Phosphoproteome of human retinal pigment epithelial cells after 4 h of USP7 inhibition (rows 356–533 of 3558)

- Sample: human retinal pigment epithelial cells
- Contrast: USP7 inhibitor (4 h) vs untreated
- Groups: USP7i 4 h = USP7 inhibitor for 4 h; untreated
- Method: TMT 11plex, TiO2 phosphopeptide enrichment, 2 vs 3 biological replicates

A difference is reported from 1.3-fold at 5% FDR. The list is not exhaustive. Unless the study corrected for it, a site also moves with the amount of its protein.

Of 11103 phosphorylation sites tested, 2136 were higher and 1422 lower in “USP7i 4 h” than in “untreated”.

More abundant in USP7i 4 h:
- Protein S100-A13 (S100A13 S32) [Q99584]: 3.2-fold, 2/2 agree
- Desmoplakin (DSP S1127) [P15924]: 3.2-fold, 2/2 agree
- Rho GTPase-activating protein 22 (ARHGAP22 S686) [Q7Z5H3]: 3.2-fold, 2/2 agree
- Splicing factor, proline- and glutamine-rich (SFPQ S496) [P23246]: 3.1-fold, 2/2 agree
- Large ribosomal subunit protein eL18 (RPL18 S130) [Q07020]: 3.1-fold, 2/2 agree
- Pleckstrin homology-like domain family B member 1 (PHLDB1 S489) [Q86UU1]: 3.1-fold, 2/2 agree
- Golgin subfamily A member 4 (GOLGA4 S92) [Q13439]: 3.1-fold, 2/2 agree
- Filamin-A (FLNA T2336) [P21333]: 3.1-fold, 2/2 agree
- Pleckstrin homology domain-containing family M member 1 (PLEKHM1 S432) [Q9Y4G2]: 3.1-fold, 2/2 agree
- Elongation factor 2 (EEF2 S502) [P13639]: 3.1-fold, 2/2 agree
- Neuroblast differentiation-associated protein AHNAK (AHNAK S1010) [Q09666]: 3.1-fold, 2/2 agree
- Mitochondrial import receptor subunit TOM34 (TOMM34 S8) [Q15785]: 3.1-fold, 2/2 agree
- Protein SGT1 homolog (SUGT1 T265) [Q9Y2Z0]: 3.1-fold, 2/2 agree
- Probable ATP-dependent RNA helicase DDX5 (DDX5 S520) [P17844]: 3.1-fold, 2/2 agree
- Protein PRRC2B (PRRC2B S168) [Q5JSZ5]: 3.1-fold, 2/2 agree
- Heat shock protein beta-1 (HSPB1 S176) [P04792]: 3.1-fold, 2/2 agree
- Phostensin (PPP1R18 S361) [Q6NYC8]: 3.1-fold, 2/2 agree
- Breast cancer anti-estrogen resistance protein 1 (BCAR1 S687) [P56945]: 3.1-fold, 2/2 agree
- ATP-dependent RNA helicase DDX3X (DDX3X S82) [O00571]: 3.1-fold, 2/2 agree
- Protein CDV3 homolog (CDV3 S30) [Q9UKY7]: 3.1-fold, 2/2 agree
- 182 kDa tankyrase-1-binding protein (TNKS1BP1 S1073) [Q9C0C2]: 3-fold, 2/2 agree
- Trimethylguanosine synthase (TGS1 S438) [Q96RS0]: 3-fold, 2/2 agree
- Prelamin-A/C (LMNA S652) [P02545]: 3-fold, 2/2 agree
- DNA topoisomerase 2-alpha (TOP2A S1374) [P11388]: 3-fold, 2/2 agree
- Tensin-3 (TNS3 S1149) [Q68CZ2]: 3-fold, 2/2 agree
- Conserved oligomeric Golgi complex subunit 8 (COG8 S54) [Q96MW5]: 3-fold, 2/2 agree
- SLIT-ROBO Rho GTPase-activating protein 2 (SRGAP2 S691) [O75044]: 3-fold, 2/2 agree
- Protein AHNAK2 (AHNAK2 T498) [Q8IVF2]: 3-fold, 2/2 agree
- LIM domain only protein 7 (LMO7 S300) [Q8WWI1]: 3-fold, 2/2 agree
- High mobility group protein HMG-I/HMG-Y (HMGA1 T21) [P17096]: 3-fold, 2/2 agree
- RelA-associated inhibitor (PPP1R13L S187) [Q8WUF5]: 3-fold, 2/2 agree
- A-kinase anchor protein 13 (AKAP13 S2709) [Q12802]: 3-fold, 2/2 agree
- RNA-binding protein NOB1 (NOB1 S325) [Q9ULX3]: 3-fold, 2/2 agree
- Zinc finger ZZ-type and EF-hand domain-containing protein 1 (ZZEF1 S1537 and/or S1540) [O43149]: 3-fold, 2/2 agree
- Centrosomal protein of 170 kDa (CEP170 S667) [Q5SW79]: 3-fold, 2/2 agree
- Lysine-specific demethylase 3B (KDM3B T1307) [Q7LBC6]: 3-fold, 2/2 agree
- Epidermal growth factor receptor (EGFR T1078) [P00533]: 3-fold, 2/2 agree
- Malate dehydrogenase, mitochondrial (MDH2 S18) [P40926]: 3-fold, 2/2 agree
- C-Jun-amino-terminal kinase-interacting protein 4 (SPAG9 T217) [O60271]: 3-fold, 2/2 agree
- MICAL-like protein 1 (MICALL1 S740) [Q8N3F8]: 3-fold, 2/2 agree
- Serine/threonine-protein kinase OSR1 (OXSR1 T310) [O95747]: 3-fold, 2/2 agree
- Tubulin beta chain (TUBB/TUBB4B/TUBB4A/… S339) [P07437]: 3-fold, 2/2 agree
- Palmitoyltransferase ZDHHC5 (ZDHHC5 S432) [Q9C0B5]: 3-fold, 2/2 agree
- Arf-GAP with SH3 domain, ANK repeat and PH domain-containing protein 1 (ASAP1 T1048) [Q9ULH1]: 3-fold, 2/2 agree
- Reduced folate transporter (SLC19A1 S503) [P41440]: 3-fold, 2/2 agree
- Nuclear pore complex protein Nup153 (NUP153 S333) [P49790]: 2.9-fold, 2/2 agree
- General transcription factor II-I (GTF2I S515) [P78347]: 2.9-fold, 2/2 agree
- Exosome complex exonuclease RRP44 (DIS3 S634) [Q9Y2L1]: 2.9-fold, 2/2 agree
- Methyl-CpG-binding domain protein 1 (MBD1 T570) [Q9UIS9]: 2.9-fold, 2/2 agree
- Interferon-inducible double-stranded RNA-dependent protein kinase activator A (PRKRA T171) [O75569]: 2.9-fold, 2/2 agree
- Vasodilator-stimulated phosphoprotein (VASP T284) [P50552]: 2.9-fold, 2/2 agree
- Alanine--tRNA ligase, cytoplasmic (AARS1 S399) [P49588]: 2.9-fold, 2/2 agree
- Protein RRP5 homolog (PDCD11 T1012) [Q14690]: 2.9-fold, 2/2 agree
- ATP-dependent RNA helicase DDX42 (DDX42 S816) [Q86XP3]: 2.9-fold, 2/2 agree
- WW domain-containing adapter protein with coiled-coil (WAC T293) [Q9BTA9]: 2.9-fold, 2/2 agree
- 26S proteasome non-ATPase regulatory subunit 1 (PSMD1 T273) [Q99460]: 2.9-fold, 2/2 agree
- Histone H1.10 (H1-10 S2) [Q92522]: 2.9-fold, 2/2 agree
- Septin-9 (SEPTIN9 S96) [Q9UHD8]: 2.9-fold, 2/2 agree
- Tubulin beta chain (TUBB T55) [P07437]: 2.9-fold, 2/2 agree
- Dihydropyrimidinase-related protein 2 (DPYSL2 S517) [Q16555]: 2.9-fold, 2/2 agree
- SH2 domain-containing protein 4A (SH2D4A S261) [Q9H788]: 2.9-fold, 2/2 agree
- Tyrosine-protein phosphatase non-receptor type 12 (PTPN12 T569 and/or S588) [Q05209]: 2.9-fold, 2/2 agree
- Intermembrane lipid transfer protein VPS13A (VPS13A T1392 and/or T1393 and/or S1397) [Q96RL7]: 2.9-fold, 2/2 agree
- SH3 domain-containing kinase-binding protein 1 (SH3KBP1 S587) [Q96B97]: 2.9-fold, 2/2 agree
- Cold-inducible RNA-binding protein (CIRBP S159) [Q14011]: 2.9-fold, 2/2 agree
- Tubulin alpha-1B chain (TUBA1B/TUBA1A/TUBA3D/… T361) [P68363]: 2.9-fold, 2/2 agree
- Negative elongation factor E (NELFE T91) [P18615]: 2.9-fold, 2/2 agree
- Zinc finger CCHC domain-containing protein 8 (ZCCHC8 S658) [Q6NZY4]: 2.9-fold, 2/2 agree
- X-ray repair cross-complementing protein 6 (XRCC6 S520) [P12956]: 2.9-fold, 2/2 agree
- Leucine zipper protein 1 (LUZP1 S569) [Q86V48]: 2.9-fold, 2/2 agree
- Apoptosis-stimulating of p53 protein 2 (TP53BP2 S556) [Q13625]: 2.9-fold, 2/2 agree
- Caldesmon (CALD1 S643) [Q05682]: 2.9-fold, 2/2 agree
- Transcription factor JunD (JUND S90) [P17535]: 2.9-fold, 2/2 agree
- Eukaryotic translation initiation factor 2 subunit 2 (EIF2S2 T111) [P20042]: 2.8-fold, 2/2 agree
- MAP7 domain-containing protein 3 (MAP7D3 S229) [Q8IWC1]: 2.8-fold, 2/2 agree
- Spectrin beta chain, non-erythrocytic 1 (SPTBN1 S2358) [Q01082]: 2.8-fold, 2/2 agree
- Protein AHNAK2 (AHNAK2 S5741) [Q8IVF2]: 2.8-fold, 2/2 agree
- PRKC apoptosis WT1 regulator protein (PAWR S231) [Q96IZ0]: 2.8-fold, 2/2 agree
- A-kinase anchor protein 13 (AKAP13 S2563) [Q12802]: 2.8-fold, 2/2 agree
- DNA-directed RNA polymerase I subunit RPA1 (POLR1A T357) [O95602]: 2.8-fold, 2/2 agree
- Protein AHNAK2 (AHNAK2 S497) [Q8IVF2]: 2.8-fold, 2/2 agree
- SLAIN motif-containing protein 2 (SLAIN2 S413) [Q9P270]: 2.8-fold, 2/2 agree
- Talin-1 (TLN1 S2338) [Q9Y490]: 2.8-fold, 2/2 agree
- Alpha-parvin (PARVA/PARVB T36) [Q9NVD7]: 2.8-fold, 2/2 agree
- Liprin-beta-1 (PPFIBP1 S794) [Q86W92]: 2.8-fold, 2/2 agree
- Neuroblast differentiation-associated protein AHNAK (AHNAK S5031) [Q09666]: 2.8-fold, 2/2 agree
- Proteasome subunit alpha type-1 (PSMA1 S54) [P25786]: 2.8-fold, 2/2 agree
- Telomerase RNA component interacting RNase (TRIR T138) [Q9BQ61]: 2.8-fold, 2/2 agree
- Heterogeneous nuclear ribonucleoprotein A3 (HNRNPA3 S350) [P51991]: 2.8-fold, 2/2 agree

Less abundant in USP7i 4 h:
- E3 ubiquitin-protein ligase TRIM33 (TRIM33 S1119) [Q9UPN9]: 2.2-fold, 2/2 agree
- Bridge-like lipid transfer protein family member 3B (BLTP3B S953) [A0JNW5]: 2.2-fold, 2/2 agree
- TOX high mobility group box family member 2 (TOX2 S312) [Q96NM4]: 2.2-fold, 2/2 agree
- Large ribosomal subunit protein P2 (RPLP2 S102) [P05387]: 2.2-fold, 2/2 agree
- Activating transcription factor 7-interacting protein 1 (ATF7IP S474) [Q6VMQ6]: 2.2-fold, 2/2 agree
- Disks large homolog 5 (DLG5 S1795) [Q8TDM6]: 2.2-fold, 2/2 agree
- A-kinase anchor protein 12 (AKAP12 S627) [Q02952]: 2.2-fold, 2/2 agree
- Ran-binding protein 3 (RANBP3 S100) [Q9H6Z4]: 2.2-fold, 2/2 agree
- Nucleoprotein TPR (TPR S1185) [P12270]: 2.2-fold, 2/2 agree
- Cap-specific mRNA (nucleoside-2'-O-)-methyltransferase 1 (CMTR1 S53) [Q8N1G2]: 2.1-fold, 2/2 agree
- TATA element modulatory factor (TMF1 S344) [P82094]: 2.1-fold, 2/2 agree
- Large ribosomal subunit protein P2 (RPLP2 S17) [P05387]: 2.1-fold, 2/2 agree
- Caveolae-associated protein 1 (CAVIN1 S365) [Q6NZI2]: 2.1-fold, 2/2 agree
- Geranylgeranyl transferase type-2 subunit beta (RABGGTB T3) [P53611]: 2.1-fold, 2/2 agree
- G1/S-specific cyclin-E2 (CCNE2 S21) [O96020]: 2.1-fold, 2/2 agree
- DNA topoisomerase 2-alpha (TOP2A S1469) [P11388]: 2.1-fold, 2/2 agree
- TP53-binding protein 1 (TP53BP1 S500) [Q12888]: 2.1-fold, 2/2 agree
- Nuclear ubiquitous casein and cyclin-dependent kinase substrate 1 (NUCKS1 T177) [Q9H1E3]: 2.1-fold, 2/2 agree
- Coilin (COIL T122) [P38432]: 2.1-fold, 2/2 agree
- Death-associated protein 1 (DAP S2) [P51397]: 2.1-fold, 2/2 agree
- Centriolar coiled-coil protein of 110 kDa (CCP110 S641) [O43303]: 2.1-fold, 2/2 agree
- SAM and SH3 domain-containing protein 1 (SASH1 S813) [O94885]: 2.1-fold, 2/2 agree
- Nuclear pore complex protein Nup205 (NUP205 T1944) [Q92621]: 2.1-fold, 2/2 agree
- Transcriptional regulator ATRX (ATRX T1529) [P46100]: 2.1-fold, 2/2 agree
- Src substrate cortactin (CTTN S261) [Q14247]: 2.1-fold, 2/2 agree
- DNA excision repair protein ERCC-6-like (ERCC6L S820) [Q2NKX8]: 2.1-fold, 2/2 agree
- Phosphatidylinositol 4-phosphate 3-kinase C2 domain-containing subunit alpha (PIK3C2A S338) [O00443]: 2.1-fold, 2/2 agree
- Coiled-coil domain-containing protein 86 (CCDC86 S58) [Q9H6F5]: 2.1-fold, 2/2 agree
- Homeodomain-interacting protein kinase 2 (HIPK2/HIPK1 Y361) [Q9H2X6]: 2.1-fold, 2/2 agree
- Probable ATP-dependent RNA helicase DDX23 (DDX23 S106) [Q9BUQ8]: 2.1-fold, 2/2 agree
- Neuroblast differentiation-associated protein AHNAK (AHNAK T545) [Q09666]: 2.1-fold, 2/2 agree
- Nuclear mitotic apparatus protein 1 (NUMA1 S1789) [Q14980]: 2.1-fold, 2/2 agree
- Ran-binding protein 3 (RANBP3 Y115) [Q9H6Z4]: 2.1-fold, 2/2 agree
- Sequestosome-1 (SQSTM1 S332) [Q13501]: 2.1-fold, 2/2 agree
- Nucleolin (NCL S28) [P19338]: 2.1-fold, 2/2 agree
- 1-phosphatidylinositol 3-phosphate 5-kinase (PIKFYVE S1754) [Q9Y2I7]: 2.1-fold, 2/2 agree
- TRAF2 and NCK-interacting protein kinase (TNIK S541) [Q9UKE5]: 2.1-fold, 2/2 agree
- Ras and Rab interactor 1 (RIN1 S333) [Q13671]: 2.1-fold, 2/2 agree
- Zinc finger ZZ-type and EF-hand domain-containing protein 1 (ZZEF1 S984) [O43149]: 2.1-fold, 2/2 agree
- Serine/arginine repetitive matrix protein 2 (SRRM2 S954) [Q9UQ35]: 2.1-fold, 2/2 agree
- Sequestosome-1 (SQSTM1 S328) [Q13501]: 2.1-fold, 2/2 agree
- Serine/arginine repetitive matrix protein 2 (SRRM2 S952) [Q9UQ35]: 2.1-fold, 2/2 agree
- Ubiquitin conjugation factor E4 B (UBE4B S105) [O95155]: 2.1-fold, 2/2 agree
- Proliferation marker protein Ki-67 (MKI67 S2528) [P46013]: 2.1-fold, 2/2 agree
- WD repeat-containing protein 55 (WDR55 S14) [Q9H6Y2]: 2.1-fold, 2/2 agree
- Serine/arginine repetitive matrix protein 2 (SRRM2 S1478) [Q9UQ35]: 2-fold, 2/2 agree
- Nuclear factor 1 B-type (NFIB S265) [O00712]: 2-fold, 2/2 agree
- Unconventional myosin-XVIIIa (MYO18A S1998) [Q92614]: 2-fold, 2/2 agree
- Serine/arginine repetitive matrix protein 2 (SRRM2 S1519) [Q9UQ35]: 2-fold, 2/2 agree
- Protein ENL (MLLT1 S475) [Q03111]: 2-fold, 2/2 agree
- Dedicator of cytokinesis protein 7 (DOCK7 S896) [Q96N67]: 2-fold, 2/2 agree
- RAC-alpha serine/threonine-protein kinase (AKT1 T450) [P31749]: 2-fold, 2/2 agree
- Neuroblast differentiation-associated protein AHNAK (AHNAK S511) [Q09666]: 2-fold, 2/2 agree
- Kelch domain-containing protein 4 (KLHDC4 S413) [Q8TBB5]: 2-fold, 2/2 agree
- PHD and RING finger domain-containing protein 1 (PHRF1 S1124) [Q9P1Y6]: 2-fold, 2/2 agree
- YTH domain-containing protein 1 (YTHDC1 S120) [Q96MU7]: 2-fold, 2/2 agree
- Nuclear pore complex protein Nup153 (NUP153 S192) [P49790]: 2-fold, 2/2 agree
- Tyrosine-protein phosphatase non-receptor type 2 (PTPN2 S304) [P17706]: 2-fold, 2/2 agree
- Nucleophosmin (NPM1 S10) [P06748]: 2-fold, 2/2 agree
- Apoptotic chromatin condensation inducer in the nucleus (ACIN1 S655) [Q9UKV3]: 2-fold, 2/2 agree
- Transcriptional repressor p66-beta (GATAD2B T5) [Q8WXI9]: 2-fold, 2/2 agree
- Ribosome-binding protein 1 (RRBP1 T275) [Q9P2E9]: 2-fold, 2/2 agree
- TP53-binding protein 1 (TP53BP1 S862) [Q12888]: 2-fold, 2/2 agree
- ESF1 homolog (ESF1 S657) [Q9H501]: 2-fold, 2/2 agree
- Pericentriolar material 1 protein (PCM1 S1768) [Q15154]: 2-fold, 2/2 agree
- Glucocorticoid-induced transcript 1 protein (GLCCI1 S303) [Q86VQ1]: 2-fold, 2/2 agree
- Rho GTPase-activating protein 1 (ARHGAP1 S223) [Q07960]: 2-fold, 2/2 agree
- Calpastatin (CAST S440) [P20810]: 2-fold, 2/2 agree
- Heterogeneous nuclear ribonucleoproteins A2/B1 (HNRNPA2B1 S318) [P22626]: 2-fold, 2/2 agree
- Serine/arginine repetitive matrix protein 2 (SRRM2 S875) [Q9UQ35]: 2-fold, 2/2 agree
- Myristoylated alanine-rich C-kinase substrate (MARCKS S27) [P29966]: 2-fold, 2/2 agree
- Ras and Rab interactor 1 (RIN1 S337) [Q13671]: 2-fold, 2/2 agree
- YTH domain-containing protein 1 (YTHDC1 S119) [Q96MU7]: 2-fold, 2/2 agree
- Ribosome-binding protein 1 (RRBP1 S135) [Q9P2E9]: 2-fold, 2/2 agree
- MKI67 FHA domain-interacting nucleolar phosphoprotein (NIFK T223) [Q9BYG3]: 2-fold, 2/2 agree
- Protein transport protein Sec61 subunit beta (SEC61B S38) [P60468]: 2-fold, 2/2 agree
- YLP motif-containing protein 1 (YLPM1 Y1312) [P49750]: 2-fold, 2/2 agree
- Protein ITPRID2 (ITPRID2 S641) [P28290]: 2-fold, 2/2 agree
- Nuclear envelope pore membrane protein POM 121C (POM121C/POM121 S2) [A8CG34]: 2-fold, 2/2 agree
- Ribosomal L1 domain-containing protein 1 (RSL1D1 T423) [O76021]: 2-fold, 2/2 agree
- Protein transport protein Sec61 subunit beta (SEC61B S17) [P60468]: 2-fold, 2/2 agree
- Transcription factor E3 (TFE3 S548) [P19532]: 2-fold, 2/2 agree
- Serine/arginine repetitive matrix protein 2 (SRRM2 S1521) [Q9UQ35]: 2-fold, 2/2 agree
- Disintegrin and metalloproteinase domain-containing protein 19 (ADAM19 T769) [Q9H013]: 2-fold, 2/2 agree
- Protein SON (SON T1555) [P18583]: 2-fold, 2/2 agree
- DnaJ homolog subfamily C member 8 (DNAJC8 S35) [O75937]: 2-fold, 2/2 agree
- Mitochondrial fission regulator 1-like (MTFR1L S103) [Q9H019]: 2-fold, 2/2 agree
- Receptor expression-enhancing protein 4 (REEP4 S257) [Q9H6H4]: 2-fold, 2/2 agree
- Dynein axonemal intermediate chain 2 (DNAI2 Y5) [Q9GZS0]: 2-fold, 2/2 agree